**Homo sapiens GPBP1 (Vasculin)**

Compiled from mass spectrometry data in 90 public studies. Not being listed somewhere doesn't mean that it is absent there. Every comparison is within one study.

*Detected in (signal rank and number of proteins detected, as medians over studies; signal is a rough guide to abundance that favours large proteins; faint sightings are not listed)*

• AMO-1 cells [#2100 of 5300 (1 study)]
• cancer cell lines [#3100 of 7300 (1 study)]
• germinal vesicle oocytes [#3100 of 6000 (1 study)]
• Ramos cells [#3700 of 6800 (1 study)]
• NCI-H929 cells [#4100 of 8500 (1 study)]
• RC-K8 cells [#4000 of 7800 (1 study)]
• JJN-3 cells [#4400 of 8400 (1 study)]
• K562 cells [#4300 of 7700 (5 studies, 2200 to 5700)]
• KBM-7 cells [#4300 of 7500 (1 study)]
• induced neurons [#4500 of 8100 (2 studies, 3600 to 5400)]
• Jurkat cells [#4900 of 8100 (2 studies, 4600 to 5200)]
• RKO cells [#4700 of 7300 (1 study)]
• HEK293T cells [#5000 of 8000 (4 studies, 2000 to 6700)]
• HaCaT cells [#4600 of 6600 (1 study)]
• embryoid bodies [#5500 of 9500 (1 study)]
• HEK293 cells [#5200 of 8100 (4 studies, 3700 to 7600)]
• OCI-Ly1 cells [#5100 of 7900 (1 study)]
• embryonic stem cells [#5100 of 7900 (2 studies, 4600 to 5600)]
• HAP1 cells [#4900 of 7100 (1 study)]
• T-REx-293 cells [#5500 of 8900 (1 study)]
• urothelial cells (Homo sapiens with BK polyomavirus) [#5100 of 7500 (1 study)]
• induced pluripotent stem cells [#5300 of 8000 (7 studies, 4300 to 6300)]
• urothelial cells [#5200 of 7500 (1 study)]
• Flp-In T-REx 293 cells [#5500 of 8300 (1 study)]
• HMC3 cells [#5500 of 8200 (1 study)]
• NALM-6 cells [#5500 of 8100 (1 study)]
• MM.1S cells [#5600 of 8300 (1 study)]
• lymphoma cell lines [#6100 of 9100 (1 study)]
• iPSC-derived cardiomyocytes [#6800 of 11000 (1 study)]
• Merkel cell carcinoma xenograft tumor (Homo sapiens with Mus musculus) [#6700 of 11000 (1 study)]
• trophectoderm-like cells [#6000 of 8600 (1 study)]
• HCT116 cells [#6800 of 11000 (1 study)]
• D283 Med cells [#6600 of 9600 (1 study)]
• LS180 cells [#7400 of 11000 (1 study)]

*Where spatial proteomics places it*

• nucleus [U2OS cells, NCI-H1568 cells, NCI-H1975 cells, NCI-H2009 cells, NCI-H727 cells]
• nucleosol [HCC827 cells]

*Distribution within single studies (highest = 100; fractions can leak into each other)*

• haematopoietic and lymphoid cancer cell lines 100, pleura cancer cell lines 63, breast cancer cell lines 60, large intestine cancer cell lines 58, down to thyroid cancer cells 30
• T47D cells 100, CAL-51 cells 71, SUM149PT cells 66, MCF7 cells 64, down to BT-20 cells 45

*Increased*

• CB039 (24 h) vs DMSO, in human HCT-116 colon cancer cells: 1.6× (n=4)
• MG132 vs DMSO in complete medium, in human HEK293T cells: 1.7× (n=4)
• MG132 (from 2 h after infection) vs no MG132, in vaccinia virus infection at 12 h, in human HFFF-TERT fibroblasts: 1.5× (n=3)
• iPSC 201B7 vs parental dermal fibroblasts, in human induced pluripotent stem cells 201B7 vs human dermal fibroblasts HDF1388 in culture: quantified only in iPSC (n=3)
• DOT1L inhibitor plus EZH2 inhibitor vs DMSO, in human OCI-Ly8 diffuse large B cell lymphoma cells: 2× (n=4)
• 3 nM carfilzomib (16 h) vs DMSO, in human OPM2 multiple myeloma cells: 1.3× (n=3)
• wheldone (1 µM, 24 h) vs DMSO, in human OV231 ovarian cancer cells: 2.5× (n=3)
• wheldone (1 µM, 24 h) vs DMSO, in human OV81.2 ovarian cancer cells: 1.7× (n=3)
• wheldone (1 µM, 24 h) vs DMSO, in human OVCAR3 ovarian cancer cells: 3.2× (n=3)
• tRNALeu(TAA) transfection vs no tRNA, both with 100 nM camptothecin, in human TOV-112D ovarian cancer cells treated with transfection reagent: 1.7× (n=3)

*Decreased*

• A. baumannii outer membrane vesicles (100 μg/ml, 3 h) vs PBS, in human A549 lung epithelial cells: 2.7× (n=5)
• EBV infection (7 days) vs uninfected, in primary B cells isolated from human peripheral blood and cultured: 1.6× (n=3)
• EBV infection (14 days) vs uninfected, in primary B cells isolated from human peripheral blood and cultured: 1.7× (n=3)
• EBV infection (28 days) vs uninfected, in primary B cells isolated from human peripheral blood and cultured: 1.6× (n=3)
• STBD1 siRNA knockdown vs control siRNA, in human clear cell renal cell carcinoma (ccRCC) cell line cells: 2.2× (n=3)
• cortical organoids (IDMA medium) vs undifferentiated iPSCs, in 10-week cortical organoids differentiated from human induced pluripotent stem cells vs human induced pluripotent stem cells (UCLiOO017-A-1 line): quantified only in iPSC (n=3)
• covalent PIN1 inhibitor CL41 vs DMSO, in cultured human cells: 1.5× (n=2)
• covalent PIN1 inhibitor CL71 vs DMSO, in cultured human cells: 1.3× (n=2)
• WEHI-092 (10 µM, 6 h) vs DMSO, in human DLD-1 colorectal cancer cells: 1.6× (n=5)
• WEHI-092 (6 h) vs DMSO, in human DLD-1 colorectal adenocarcinoma cells: 1.6× (n=5)
• embryoid bodies vs iPSCs, in embryoid bodies differentiated from human hi12 iPSCs vs human hi12 induced pluripotent stem cells: 1.7× (n=3)
• 5 µM FRB44 vs untreated, in patient-derived GNS166 glioma stem cells cultured as adherent neural stem cell cultures: 2.2× (n=4)
• 5 µM FRB56 vs untreated, in patient-derived GNS166 glioma stem cells cultured as adherent neural stem cell cultures: 2.3× (n=4)
• acetaminophen plus interleukin-6 vs interleukin-6 alone, in human HepG2 hepatoma cells: 1.9× (n=3)
• diclofenac plus interleukin-6 vs interleukin-6 alone, in human HepG2 hepatoma cells: 1.8× (n=3)
• diclofenac vs DMSO vehicle, in human HepG2 hepatoma cells: 2.9× (n=3)
• narciclasine (24 h) vs DMSO, in human HMC3 microglial cells: 2.7× (n=3)
• Torin2 (24 h) vs DMSO, in human HMC3 microglial cells: 1.6× (n=3)
• induced hepatocytes vs iPSCs, both control, in induced hepatocytes differentiated from human iPSCs in culture vs human induced pluripotent stem cells: 1.8× (n=5)
• day 1 vs day 0 of neuronal differentiation, in H9 human embryonic stem cells differentiating into induced neurons by NGN2 induction: 1.4× (n=2)
• day 2 vs day 0 of neuronal differentiation, in H9 human embryonic stem cells differentiating into induced neurons by NGN2 induction: 1.7× (n=2)
• day 4 vs day 0 of neuronal differentiation, in H9 human embryonic stem cells differentiating into induced neurons by NGN2 induction: 2× (n=2)
• day 6 vs day 0 of neuronal differentiation, in H9 human embryonic stem cells differentiating into induced neurons by NGN2 induction: 2.1× (n=2); this study has 3 more such comparisons
• day 14 of neuronal induction vs undifferentiated iPSCs, in human iPSC-derived cells carrying doxycycline-inducible NGN2, cultured feeder-free: quantified only in iPSC (n=3)
• day 17 of differentiation vs day 0, in human induced pluripotent stem cells differentiated into keratinocytes in culture: 2.2× (n=5)
• day 5 vs day 0 of doxycycline-induced NGN3 differentiation, in human NGN3-inducible iPSC-derived neurons (NGN3m line) differentiated in culture: quantified only in Day 0 (n=3)
• day 11 of differentiation vs day 0 iPSCs, in human Ff-I01 iPSCs differentiated into hepatocyte-like cells in 2D culture: 1.4× (n=3)
• day 13 of differentiation vs day 0 iPSCs, in human Ff-I01 iPSCs differentiated into hepatocyte-like cells in 2D culture: 1.5× (n=3)
• day 17 of differentiation vs day 0 iPSCs, in human Ff-I01 iPSCs differentiated into hepatocyte-like cells in 2D culture: 2× (n=2)
• day 21 of differentiation vs day 0 iPSCs, in human Ff-I01 iPSCs differentiated into hepatocyte-like cells in 2D culture: 1.4× (n=3)
• pitavastatin (24 h) vs DMSO, in LacZ-expressing cells, in chronically BRAF-inhibitor adapted human K029A melanoma cells: 1.3× (n=3)
• tamoxifen-resistant (TAMR) vs parental, both serum-starved and unstimulated, in human MCF7 breast cancer cells: quantified only in parental 0 min (n=3)
• long-term estrogen deprivation vs parental regular medium, in human MCF7 breast cancer cells: 2.3× (n=3)
• palbociclib (7 days) vs DMSO, in serum-containing medium, in human MDA-MB-231 breast cancer cells: 1.7× (n=2)
• palbociclib (7 days) vs DMSO, serum-free medium for the last 24 h, in human MDA-MB-231 breast cancer cells: 1.6× (n=3)
• WEHI-092 (10 µM, 24 h) vs DMSO, in human MDA-MB-231 breast cancer cells: 1.5× (n=5)
• WEHI-092 (6 h) vs DMSO, in human MDA-MB-231 breast cancer cells: 1.5× (n=5)
• WEHI-092 (24 h) vs DMSO, in human MDA-MB-231 breast cancer cells: 1.5× (n=5)
• E14 (1 µM, 18 h) vs DMSO, in human MM.1S multiple myeloma cells: 1.7× (n=4)
• compound T (48 h) vs DMSO, in human NCI-H660 cells: 1.9× (n=3)
• doxycycline-induced CDS2 knockout vs DMSO vehicle, in human OMM2.5 uveal melanoma cells expressing Cas9 with a doxycycline-inducible CDS2 sgRNA: 1.5× (n=3)
• RMC-7977 (168 h) vs DMSO, in human PANC-1 pancreatic cancer cells: 1.8× (n=3)
• 5 uM brequinar (24 h) vs DMSO, in human PaTu-8988T pancreatic cancer cells: 1.4× (n=3)
• compound T (48 h) vs DMSO, in human PC3 cells: 1.6× (n=3)
• MVA infection (4 h) vs mock-infected (4 h), in PMA-differentiated human THP-1 macrophages: 1.6× (n=2)

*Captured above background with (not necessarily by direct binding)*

• Nsp1 pull-down vs control pull-down, in affinity purifications from human cells expressing SARS-CoV-2 Nsp1: quantified only in Nsp1 (n=3)
• EIF4A2-BirA-FLAG BioID vs empty BirA-FLAG BioID, in human cells expressing BirA-FLAG fusion proteins, biotin-labelled proteins: quantified only in EIF4A2 BirA (n=2)
• EIF4A2-BirA-FLAG BioID vs EGFP-BirA-FLAG BioID, in human cells expressing BirA-FLAG fusion proteins, biotin-labelled proteins: 12× (n=2)
• wild-type TTP-APEX2 pull-down vs GFP-APEX2 pull-down, in streptavidin pull-downs of APEX2-labelled proteins from human HEK293 cells expressing APEX2-fused constructs: 3× (n=3)
• organic solvent extraction followed by Ti4+-IMAC capture vs total cell lysate, in human 293T cells: quantified only in Ti4+-IMAC capture (n=3)
• wild-type TTP-APEX2 pull-down vs GFP-APEX2 control, in streptavidin pull-downs of APEX2-labelled proteins from doxycycline-induced human HEK293T cells expressing APEX2 fusion constructs: 4× (n=3)
• TurboID::SQSTM1 pull-down vs TurboID alone, in streptavidin pull-downs of biotinylated proteins from human HEK-293T cells transduced with lentiviral constructs: 4.6× (n=4)
• NS5 BioID vs negative control, in BioID proximity-labelled proteins from human T-REx HEK293 cells: 6.3× (n=4)
• MX2-TurboID fusion vs TurboID released from MX2 (T2A control), no interferon, in streptavidin pull-downs of biotinylated proteins from human U87-MG cells expressing doxycycline-induced MX2 constructs with TurboID: 2.3× (n=4)
• MX2-TurboID fusion vs TurboID released from MX2 (T2A control), both infected with HSV-1, in streptavidin pull-downs of biotinylated proteins from human U87-MG cells expressing doxycycline-induced MX2 constructs with TurboID: 3.6× (n=4)

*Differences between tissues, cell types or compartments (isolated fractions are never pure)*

• nucleus vs whole cell input, in human neural stem cells: 1.6× higher (n=4)
• nucleus vs cytosol, in human neural stem cells: 1.6× higher (n=4)

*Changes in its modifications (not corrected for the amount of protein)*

• S260 phosphorylation (Q86WP2): HBSS starvation (1 h) vs fed DMEM, in human A549 cells: 2.2× lower (n=6)
• S272 and/or S276 phosphorylation (Q86WP2): 30 min anti-IgM stimulation vs unstimulated, both with DMSO solvent, in human BL-2 Burkitt lymphoma cells: 1.9× lower (n=2)
• S381 phosphorylation (Q86WP2): hypoxia and glucose deprivation vs normoxia and glucose-replete, in human 5637 bladder cancer cells: quantified only in 5637 normoxia (n=3)
• S381 phosphorylation (Q86WP2): HBSS starvation (1 h) vs fed DMEM, in human A549 cells: 2.5× lower (n=6)
• S381 phosphorylation (Q86WP2): 10% serum (10 min) vs untreated, in human cardiac myocytes (HCM) in culture: 1.7× higher (n=4)
• S381 phosphorylation (Q86WP2): 10% serum (10 min) vs untreated, in human DLD-1 cells: 1.8× higher (n=4)
• S381 phosphorylation (Q86WP2): 10% serum (10 min) vs untreated, in human MIA PaCa-2 cells: 1.8× higher (n=4)
• S49 phosphorylation (Q86WP2): hypoxia and glucose deprivation vs normoxia and glucose-replete, in human 5637 bladder cancer cells: quantified only in 5637 normoxia (n=3)
• S49 phosphorylation (Q86WP2): 10% serum (10 min) vs untreated, in human cardiac myocytes (HCM) in culture: 7.9× higher (n=4)
• S49 phosphorylation (Q86WP2): 4 days vs 0 min of differentiation, in human pluripotent stem cells differentiating into cerebral organoids: 1.4× lower (n=4)
• S49 phosphorylation (Q86WP2): 8 days vs 0 min of differentiation, in human pluripotent stem cells differentiating into cerebral organoids: 1.3× lower (n=4)